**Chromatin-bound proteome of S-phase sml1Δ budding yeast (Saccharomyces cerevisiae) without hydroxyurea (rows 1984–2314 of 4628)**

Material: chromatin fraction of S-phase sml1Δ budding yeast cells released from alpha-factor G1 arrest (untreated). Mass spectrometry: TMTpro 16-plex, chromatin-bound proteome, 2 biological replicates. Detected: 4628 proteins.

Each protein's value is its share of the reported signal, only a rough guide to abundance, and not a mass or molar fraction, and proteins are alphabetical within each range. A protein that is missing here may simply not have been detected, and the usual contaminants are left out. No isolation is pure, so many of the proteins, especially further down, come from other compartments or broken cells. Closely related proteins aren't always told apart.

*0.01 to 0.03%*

| gene | description | known location |
| --- | --- | --- |
| ADE17 | Bifunctional purine biosynthesis protein ADE17 | cytoplasm and cytosol |
| AHC1 | Protein AHC1 | cytoplasm and nucleus |
| AHC2 | ADA histone acetyltransferase complex component 2 | cytoplasm and nucleus |
| ALT1 | Alanine aminotransferase, mitochondrial | mitochondrion |
| APM1 | AP-1 complex subunit mu-1-I | cytoplasmic vesicle and clathrin-coated vesicle membrane |
| ARG2 | Amino-acid acetyltransferase, mitochondrial | mitochondrion |
| ARO7 | Chorismate mutase | cytoplasm |
| ASE1 | Anaphase spindle elongation protein | cytoplasm and cytoskeleton |
| ASG7 | Protein ASG7 | endomembrane system |
| AST2 | Protein AST2 |  |
| ATG2 | Autophagy-related protein 2 | preautophagosomal structure membrane and endoplasmic reticulum |
| ATG26 | Sterol 3-beta-glucosyltransferase | cytoplasm and membrane |
| ATP10 | Mitochondrial ATPase complex subunit ATP10 | mitochondrion |
| ATP5 | ATP synthase subunit 5, mitochondrial | mitochondrion |
| AVL9 | Late secretory pathway protein AVL9 | cytoplasm |
| BCP1 | Protein BCP1 | cytoplasm and nucleus |
| BDH1 | (R,R)-butanediol dehydrogenase | cytoplasm |
| BIO2 | Biotin synthase, mitochondrial | mitochondrion |
| BNA6 | Nicotinate-nucleotide pyrophosphorylase [carboxylating] | cytoplasm and nucleus |
| BRE2 | COMPASS component BRE2 | nucleus and chromosome |
| BUD7 | Bud site selection protein 7 | Golgi |
| CAF16 | CCR4-associated factor 16 | cytoplasm and nucleus |
| CAJ1 | Protein CAJ1 |  |
| CCM1 | Mitochondrial 15S rRNA processing factor CCM1 | mitochondrion |
| CDC4 | Cell division control protein 4 | nucleus |
| CDC5 | Cell cycle serine/threonine-protein kinase CDC5/MSD2 | cytoplasm and cytoskeleton |
| CDC55 | Protein phosphatase PP2A regulatory subunit B |  |
| CHK1 | Serine/threonine-protein kinase CHK1 | nucleus |
| CNB1 | Calcineurin subunit B |  |
| COY1 | Protein CASP | Golgi |
| CSM1 | Monopolin complex subunit CSM1 | nucleus and nucleolus |
| CTP1 | Tricarboxylate transport protein | mitochondrion |
| DAL82 | Protein DAL82 |  |
| DBF4 | DDK kinase regulatory subunit DBF4 |  |
| DGR2 | 2-deoxy-glucose resistant protein 2 |  |
| DIP5 | Dicarboxylic amino acid permease | membrane |
| DLD2 | D-2-hydroxyglutarate--pyruvate transhydrogenase DLD2 | mitochondrion |
| DMA2 | E3 ubiquitin-protein ligase DMA2 | cytoplasm |
| DOA4 | Ubiquitin carboxyl-terminal hydrolase 4 | cytoplasm and late endosome membrane |
| DPL1 | Sphingosine-1-phosphate lyase | endoplasmic reticulum |
| DRE2 | Fe-S cluster assembly protein DRE2 | cytoplasm and mitochondrion |
| DSN1 | Kinetochore-associated protein DSN1 | nucleus and chromosome |
| DSS1 | Exoribonuclease II, mitochondrial | mitochondrion |
| EAF6 | Chromatin modification-related protein EAF6 | nucleus |
| ECM21 | Protein ECM21 | cytoplasm |
| ECM22 | Sterol regulatory element-binding protein ECM22 | cytoplasm and nucleus |
| ECM33 | Cell wall protein ECM33 | cell membrane and secreted |
| EDE1 | EH domain-containing and endocytosis protein 1 | cytoplasm |
| EFM1 | Protein-lysine N-methyltransferase EFM1 | cytoplasm |
| ERG7 | Lanosterol synthase ERG7 | lipid droplet and endoplasmic reticulum |
| ERJ5 | ER-localized J domain-containing protein 5 | endoplasmic reticulum |
| ERP6 | Protein ERP6 | endoplasmic reticulum |
| ERT1 | Transcription activator of gluconeogenesis ERT1 | cytoplasm and nucleus |
| ERV46 | ER-derived vesicles protein ERV46 | endoplasmic reticulum and Golgi |
| ESC8 | Protein ESC8 | cytoplasm and nucleus |
| ESS1 | Peptidyl-prolyl cis-trans isomerase ESS1 | cytoplasm and nucleus |
| EXO70 | Exocyst complex component EXO70 | cytoplasmic vesicle and secretory vesicle |
| FSH3 | Family of serine hydrolases 3 |  |
| FUR1 | Uracil phosphoribosyltransferase |  |
| FUS1 | Nuclear fusion protein FUS1 | membrane |
| GCV1 | Aminomethyltransferase, mitochondrial | mitochondrion |
| GEA1 | ARF guanine-nucleotide exchange factor 1 | cytoplasm and cytosol |
| GIS2 | Zinc finger protein GIS2 | cytoplasm |
| GLC3 | 1,4-alpha-glucan-branching enzyme | cytoplasm |
| GLC7 | Serine/threonine-protein phosphatase PP1-2 | cytoplasm and nucleus |
| GLE1 | mRNA export factor GLE1 | nucleus and nuclear pore complex |
| GNP1 | High-affinity glutamine permease | mitochondrion |
| GPG1 | Heterotrimeric G protein gamma subunit GPG1 | cytoplasm |
| GRC3 | Polynucleotide 5'-hydroxyl-kinase GRC3 | nucleus and nucleolus |
| GTR1 | GTP-binding protein GTR1 | vacuole |
| GTS1 | Protein GTS1 | nucleus |
| GVP36 | Protein GVP36 | Golgi |
| GYP7 | GTPase-activating protein GYP7 | cytoplasm |
| HAL1 | Halotolerance protein HAL1 | cytoplasm |
| HAM1 | Inosine triphosphate pyrophosphatase | cytoplasm and nucleus |
| HAT2 | Histone acetyltransferase type B subunit 2 | cytoplasm and nucleus |
| HEM13 | Oxygen-dependent coproporphyrinogen-III oxidase | cytoplasm |
| HEM3 | Porphobilinogen deaminase |  |
| HMS2 | Probable transcription factor HMS2 | cytoplasm and nucleus |
| HNM1 | Choline transporter | membrane |
| HSM3 | DNA mismatch repair protein HSM3 | cytoplasm |
| HYM1 | Protein HYM1 |  |
| IES5 | Ino eighty subunit 5 | nucleus |
| IFA38 | Very-long-chain 3-oxoacyl-CoA reductase | endoplasmic reticulum |
| IKS1 | Probable serine/threonine-protein kinase IKS1 |  |
| INO4 | Protein INO4 | nucleus |
| IPI1 | Pre-rRNA-processing protein IPI1 | nucleus |
| IPL1 | Aurora kinase | nucleus and cytoplasm |
| JIP4 | Uncharacterized protein JIP4 |  |
| JJJ1 | J protein JJJ1 | nucleus |
| KAP114 | Importin subunit beta-5 | cytoplasm and nucleus |
| KAP122 | Importin beta-like protein KAP122 | nucleus |
| KCC4 | Probable serine/threonine-protein kinase KCC4 | bud neck |
| KCS1 | Inositol hexakisphosphate kinase 1 | cytoplasm |
| KIN28 | Serine/threonine-protein kinase KIN28 | nucleus |
| KIN3 | Serine/threonine-protein kinase KIN3 |  |
| KRE2 | Glycolipid 2-alpha-mannosyltransferase | Golgi |
| LAS21 | GPI ethanolamine phosphate transferase 2 | endoplasmic reticulum |
| LCB2 | Serine palmitoyltransferase 2 | cytoplasm and endoplasmic reticulum |
| LEU9 | 2-isopropylmalate synthase 2, mitochondrial | mitochondrion |
| LIF1 | Non-homologous end-joining factor LIF1 | cytoplasm and nucleus |
| LOC1 | 60S ribosomal subunit assembly/export protein LOC1 | nucleus and nucleolus |
| MAC1 | Metal-binding activator 1 | nucleus |
| MAK10 | N-alpha-acetyltransferase 35, NatC auxiliary subunit | cytoplasm |
| MAK3 | N-alpha-acetyltransferase 30 | cytoplasm and nucleus |
| MAM3 | Protein MAM3 | vacuole |
| MCM16 | Inner kinetochore subunit MCM16 | nucleus and chromosome |
| MCM21 | Inner kinetochore subunit MCM21 | nucleus and chromosome |
| MCP2 | ABC1 family protein MCP2 | mitochondrion |
| MCR1 | NADH-cytochrome b5 reductase 2 | mitochondrion |
| MEF1 | Elongation factor G, mitochondrial | mitochondrion |
| MET12 | Methylenetetrahydrofolate reductase 1 |  |
| MGA1 | Protein MGA1 | nucleus |
| MIP1 | DNA polymerase gamma | mitochondrion |
| MIR1 | Mitochondrial phosphate carrier protein | mitochondrion |
| MKK1 | MAP kinase kinase MKK1/SSP32 |  |
| MNN2 | Alpha-1,2-mannosyltransferase MNN2 | Golgi |
| MNN5 | Alpha-1,2-mannosyltransferase MNN5 | Golgi |
| MOT3 | Transcriptional activator/repressor MOT3 | nucleus |
| MRP1 | Small ribosomal subunit protein mS43 | mitochondrion |
| MRP20 | Large ribosomal subunit protein uL23m | mitochondrion |
| MRPL1 | Large ribosomal subunit protein uL1m | mitochondrion |
| MRPL11 | Large ribosomal subunit protein uL10m | mitochondrion |
| MRX12 | MIOREX complex component 12 | mitochondrion |
| MSS51 | Protein MSS51, mitochondrial | mitochondrion |
| MTF1 | Mitochondrial transcription factor 1 | mitochondrion |
| MTF2 | Mitochondrial translation factor 2 | mitochondrion |
| MXR1 | Peptide methionine sulfoxide reductase |  |
| NKP2 | Inner kinetochore subunit NKP2 | nucleus and chromosome |
| NOT3 | General negative regulator of transcription subunit 3 | cytoplasm and nucleus |
| NSL1 | Kinetochore-associated protein NSL1 | nucleus and chromosome |
| OSM1 | Fumarate reductase 2 | mitochondrion |
| OTU2 | OTU domain-containing protein 2 |  |
| OXA1 | Mitochondrial inner membrane protein OXA1 | mitochondrion |
| PAM1 | Protein PAM1 |  |
| PAN1 | Actin cytoskeleton-regulatory complex protein PAN1 | cell membrane and endosome membrane |
| PCM1 | Phosphoacetylglucosamine mutase | cytoplasm and nucleus |
| PDE2 | 3',5'-cyclic-nucleotide phosphodiesterase 2 |  |
| PDR17 | Phosphatidylinositol transfer protein PDR17 | cytoplasm and microsome |
| PEA2 | Protein PEA2 |  |
| PET54 | Protein PET54 | mitochondrion |
| PEX6 | Peroxisomal ATPase PEX6 | cytoplasm and cytosol |
| PGC1 | Phosphatidylglycerol phospholipase C | mitochondrion and lipid droplet |
| PHD1 | Putative transcription factor PHD1 | nucleus |
| PMC1 | Calcium-transporting ATPase 2 | vacuole |
| POM33 | Pore membrane protein of 33 kDa | endoplasmic reticulum and nucleus |
| POP8 | Ribonucleases P/MRP protein subunit POP8 | nucleus |
| PPH3 | Serine/threonine-protein phosphatase 4 catalytic subunit | cytoplasm and nucleus |
| PRK1 | Actin-regulating kinase PRK1 | cytoplasm and cytoskeleton |
| PRO3 | Pyrroline-5-carboxylate reductase |  |
| PRP11 | Pre-mRNA-splicing factor PRP11 | nucleus |
| PRS5 | Ribose-phosphate pyrophosphokinase 5 | cytoplasm |
| PSO2 | DNA cross-link repair protein PSO2/SNM1 | nucleus |
| PSP1 | Protein PSP1 | cytoplasm and mitochondrion |
| PTC7 | Protein phosphatase 2C homolog 7, mitochondrial | mitochondrion |
| PTK2 | Serine/threonine-protein kinase PTK2/STK2 | nucleus and cytoplasm |
| PYK2 | Pyruvate kinase 2 |  |
| RAV1 | Regulator of V-ATPase in vacuolar membrane protein 1 | endomembrane system |
| RCY1 | Recyclin-1 | cytoplasm and bud neck |
| RDI1 | Rho GDP-dissociation inhibitor | cytoplasm |
| REV1 | DNA repair protein REV1 | nucleus and mitochondrion |
| RFX1 | RFX-like DNA-binding protein RFX1 |  |
| RIB5 | Riboflavin synthase |  |
| RIC1 | Guanine nucleotide exchange factor subunit RIC1 | Golgi |
| ROM2 | RHO1 GDP-GTP exchange protein 2 |  |
| ROX1 | Repressor ROX1 | nucleus |
| RPF1 | Ribosome production factor 1 | nucleus and nucleolus |
| RPL22A | Large ribosomal subunit protein eL22A | cytoplasm |
| RPL24B | Large ribosomal subunit protein eL24B | cytoplasm |
| RRP36 | rRNA biogenesis protein RRP36 | nucleus and nucleolus |
| RRS1 | Regulator of ribosome biosynthesis | nucleus |
| RSM10 | Small ribosomal subunit protein uS10m | mitochondrion |
| RSM22 | Ribosome assembly protein RSM22, mitochondrial | mitochondrion |
| RSM24 | Small ribosomal subunit protein mS35 | mitochondrion |
| RTG2 | Retrograde regulation protein 2 |  |
| RTT101 | Cullin-8 | cytoplasm and nucleus |
| SCL1 | Proteasome subunit alpha type-1 | cytoplasm and nucleus |
| SCM3 | Protein SCM3 | nucleus |
| SDO1 | Ribosome maturation protein SDO1 | cytoplasm and nucleus |
| SDS24 | Protein SDS24 | cytoplasm |
| SDS3 | Transcriptional regulatory protein SDS3 | nucleus |
| SEC16 | COPII coat assembly protein SEC16 | endoplasmic reticulum |
| SEC66 | Translocation protein SEC66 | endoplasmic reticulum |
| SEN34 | tRNA-splicing endonuclease subunit SEN34 | nucleus and endomembrane system |
| SER33 | D-3-phosphoglycerate dehydrogenase 2 |  |
| SFA1 | S-(hydroxymethyl)glutathione dehydrogenase | cytoplasm and mitochondrion |
| SFL1 | Flocculation suppression protein | nucleus |
| SGT1 | Protein SGT1 |  |
| SKM1 | Serine/threonine-protein kinase SKM1 |  |
| SNF6 | Transcription regulatory protein SNF6 | nucleus |
| SPE1 | Ornithine decarboxylase | cytoplasm |
| SPT2 | Protein SPT2 | nucleus |
| SSE2 | Heat shock protein homolog SSE2 |  |
| SSK22 | Serine/threonine-protein kinase SSK22 |  |
| SSO2 | Protein SSO2 | membrane |
| STB6 | Protein STB6 |  |
| STR3 | Cystathionine beta-lyase | cytoplasm and nucleus |
| STV1 | V-type proton ATPase subunit a, Golgi isoform | endosome membrane and Golgi |
| SVL3 | Styryl dye vacuolar localization protein 3 | cytoplasm and bud |
| SWD1 | COMPASS component SWD1 | nucleus and chromosome |
| SWD2 | COMPASS component SWD2 | nucleus and chromosome |
| SYF2 | Pre-mRNA-splicing factor SYF2 | nucleus |
| SYO1 | Synchronized import protein 1 | cytoplasm and nucleus |
| TAH11 | Cell division cycle protein CDT1 | cytoplasm and nucleus |
| TAH18 | NADPH-dependent diflavin oxidoreductase 1 | cytoplasm and mitochondrion |
| TAN1 | tRNA acetyltransferase TAN1 | cytoplasm and nucleus |
| THP2 | THO complex subunit THP2 | nucleus |
| THP3 | Protein THP3 | nucleus |
| TOM71 | Protein TOM71 | mitochondrion |
| TPD3 | Protein phosphatase PP2A regulatory subunit A |  |
| TPK3 | cAMP-dependent protein kinase type 3 |  |
| TRS33 | Trafficking protein particle complex subunit 33 | Golgi and endoplasmic reticulum |
| TSR4 | 20S rRNA accumulation protein 4 | cytoplasm |
| TY1B-NL2 | Transposon Ty1-NL2 Gag-Pol polyprotein | cytoplasm and nucleus |
| TYE7 | Transcription factor TYE7 | nucleus |
| TYR1 | Prephenate dehydrogenase [NADP(+)] |  |
| UBC1 | Ubiquitin-conjugating enzyme E2 1 |  |
| UBX6 | UBX domain-containing protein 6 |  |
| URA6 | Uridylate kinase | cytoplasm and nucleus |
| URA8 | CTP synthase 2 | cytoplasm |
| URN1 | Pre-mRNA-splicing factor URN1 | nucleus |
| VPS29 | Vacuolar protein sorting-associated protein 29 |  |
| VPS35 | Vacuolar protein sorting-associated protein 35 | membrane |
| VTS1 | RNA-binding protein VTS1 | cytoplasm and cytosol |
| YAP1802 | Clathrin coat assembly protein AP180B | bud and bud neck |
| YBR225W | Uncharacterized protein YBR225W |  |
| YDR061W | Uncharacterized ABC transporter ATP-binding protein YDR061W | mitochondrion |
| YFR006W | Uncharacterized peptidase YFR006W | membrane |
| YGR111W | Uncharacterized protein YGR111W |  |
| YGR210C | Uncharacterized GTP-binding protein YGR210C |  |
| YGR237C | Uncharacterized protein YGR237C |  |
| YHR177W | Uncharacterized protein YHR177W |  |
| YIL002W-A | Uncharacterized protein YIL002W-A |  |
| YJR154W | Uncharacterized protein YJR154W | cytoplasm |
| YKL075C | Uncharacterized protein YKL075C |  |
| YLR108C | BTB/POZ domain-containing protein YLR108C | nucleus |
| YLR287C | Uncharacterized protein YLR287C | cytoplasm |
| YMR178W | Uncharacterized protein YMR178W |  |
| YMR315W | Uncharacterized protein YMR315W |  |
| YNL040W | Putative alanyl-tRNA editing protein alaX |  |
| YOR385W | Uncharacterized protein YOR385W | cytoplasm |
| YOX1 | Homeobox protein YOX1 | nucleus |
| YPK2 | Serine/threonine-protein kinase YPK2/YKR2 | cytoplasm |
| YPL225W | Protein PBDC1 homolog | cytoplasm |
| YPT1 | GTP-binding protein YPT1 | endoplasmic reticulum and Golgi |
| YPT52 | GTP-binding protein YPT52 | cell membrane and endoplasmic reticulum |
| YRB30 | Ran-specific GTPase-activating protein 30 | cytoplasm and nucleus |
| YRF1-5 | Y' element ATP-dependent helicase protein 1 copy 5 |  |
| YRM1 | Zinc finger transcription factor YRM1 | cytoplasm and nucleus |
| YVH1 | Tyrosine-protein phosphatase YVH1 |  |
| ZNG1 | Zinc-regulated GTPase metalloprotein activator 1 |  |
| ZRG8 | Zinc-regulated protein 8 | cytoplasm and bud |
| ZTA1 | Probable quinone oxidoreductase |  |

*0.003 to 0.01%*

| symbol | name | known location |
| --- | --- | --- |
| AKR1 | Palmitoyltransferase AKR1 | early endosome membrane and Golgi |
| AOS1 | DNA damage tolerance protein RHC31 |  |
| ARE2 | Sterol O-acyltransferase 2 | endoplasmic reticulum |
| ARI1 | NADPH-dependent aldehyde reductase ARI1 | cytoplasm and nucleus |
| BNA3 | Probable kynurenine--oxoglutarate transaminase BNA3 | cytoplasm and mitochondrion |
| BPT1 | Bile pigment transporter 1 | vacuole |
| CAB2 | Phosphopantothenate--cysteine ligase CAB2 | cytoplasm and nucleus |
| CBC2 | Nuclear cap-binding protein subunit 2 | nucleus and cytoplasm |
| CDC15 | Cell division control protein 15 | cytoplasm and cytoskeleton |
| CHL1 | ATP-dependent DNA helicase CHL1 | nucleus |
| CTK2 | CTD kinase subunit beta | nucleus and nucleolus |
| DAL81 | Transcriptional activator protein DAL81 | nucleus |
| DOA1 | Protein DOA1 | nucleus and cytoplasm |
| DUG2 | Probable di- and tripeptidase DUG2 | cytoplasm and nucleus |
| ECM25 | Protein ECM25 | cytoplasm |
| ENT3 | Epsin-3 | cytoplasm and Golgi |
| ERG26 | Sterol-4-alpha-carboxylate 3-dehydrogenase ERG26, decarboxylating | endoplasmic reticulum |
| FES1 | Hsp70 nucleotide exchange factor FES1 | cytoplasm |
| FRE2 | Ferric/cupric reductase transmembrane component 2 | cell membrane |
| GAS5 | 1,3-beta-glucanosyltransferase GAS5 | secreted and cell wall |
| GIS1 | Transcriptional activator/repressor GIS1 | nucleus |
| GPT2 | Glycerol-3-phosphate O-acyltransferase 2 | lipid droplet and endoplasmic reticulum |
| GYL1 | Probable GTPase-activating protein GYL1 | cytoplasm and bud |
| HMS1 | Probable transcription factor HMS1 | nucleus |
| HUL5 | E3 ubiquitin-protein ligase HUL5 | cytoplasm and cytosol |
| JHD1 | JmjC domain-containing histone demethylation protein 1 | nucleus |
| LHS1 | Heat shock protein 70 homolog LHS1 | endoplasmic reticulum |
| LST4 | Protein LST4 |  |
| LUC7 | Protein LUC7 | nucleus |
| MAL33 | Maltose fermentation regulatory protein MAL33 | nucleus |
| MCD4 | GPI ethanolamine phosphate transferase 1 | endoplasmic reticulum and Golgi |
| MCM22 | Inner kinetochore subunit MCM22 | nucleus and chromosome |
| MEP2 | Ammonium transporter MEP2 | cell membrane |
| MET28 | Transcriptional activator of sulfur metabolism MET28 | cytoplasm and nucleus |
| MIH1 | M-phase inducer phosphatase |  |
| MRE11 | Double-strand break repair protein MRE11 | nucleus and chromosome |
| MRP4 | Small ribosomal subunit protein uS2m | mitochondrion |
| MRP51 | Small ribosomal subunit protein bS1m | mitochondrion |
| MRPL17 | Large ribosomal subunit protein mL46 | mitochondrion |
| MRPL25 | Large ribosomal subunit protein mL59 | mitochondrion |
| MRS1 | Mitochondrial RNA-splicing protein MRS1 | mitochondrion |
| MTW1 | Kinetochore-associated protein MTW1 | chromosome and centromere |
| NAF1 | H/ACA ribonucleoprotein complex non-core subunit NAF1 | nucleus |
| NAM2 | Leucine--tRNA ligase, mitochondrial | mitochondrion |
| NMT1 | Glycylpeptide N-tetradecanoyltransferase | cytoplasm |
| NPA3 | GPN-loop GTPase 1 | cytoplasm |
| NSE4 | Non-structural maintenance of chromosome element 4 | nucleus |
| PFS2 | Polyadenylation factor subunit 2 | nucleus |
| PKH1 | Serine/threonine-protein kinase PKH1 |  |
| PMD1 | Negative regulator of sporulation PMD1 | cytoplasm |
| PPH22 | Serine/threonine-protein phosphatase PP2A-2 catalytic subunit |  |
| PPZ2 | Serine/threonine-protein phosphatase PP-Z2 |  |
| PRE1 | Proteasome subunit beta type-4 | cytoplasm and nucleus |
| PRS4 | Ribose-phosphate pyrophosphokinase 4 | cytoplasm |
| PRX1 | Peroxiredoxin PRX1, mitochondrial | mitochondrion |
| PSF1 | DNA replication complex GINS protein PSF1 | nucleus |
| PST2 | Protoplast secreted protein 2 | secreted |
| QDR2 | Quinidine resistance protein 2 | cell membrane |
| REH1 | Cytoplasmic 60S subunit biogenesis factor REH1 | cytoplasm |
| RFA3 | Replication factor A protein 3 | nucleus |
| RSF2 | Respiration factor 2 | nucleus |
| RTG1 | Retrograde regulation protein 1 | nucleus |
| RUD3 | GRIP domain-containing protein RUD3 | Golgi |
| SEC39 | Protein transport protein SEC39 | endoplasmic reticulum |
| SKI6 | Exosome complex component SKI6 | cytoplasm and nucleus |
| SKI8 | Antiviral protein SKI8 | cytoplasm and nucleus |
| SMB1 | Small nuclear ribonucleoprotein-associated protein B | nucleus and cytoplasm |
| SMT3 | Ubiquitin-like protein SMT3 |  |
| SSN3 | Meiotic mRNA stability protein kinase SSN3 | nucleus |
| TSC11 | Target of rapamycin complex 2 subunit TSC11 | cell membrane and vacuole |
| TWF1 | Twinfilin-1 | cytoplasm and cytoskeleton |
| UBP14 | Ubiquitin carboxyl-terminal hydrolase 14 | cytoplasm and nucleus |
| URA5 | Orotate phosphoribosyltransferase 1 |  |
| YGL082W | Uncharacterized protein YGL082W | cytoplasm and nucleus |
| YJU3 | Monoglyceride lipase | lipid droplet and cytoplasm |
| YKR078W | Uncharacterized protein YKR078W |  |
| YMC1 | Mitochondrial glycine transporter YMC1 | mitochondrion |
| YPR1 | Aldehyde reductase YPR1 | cytoplasm |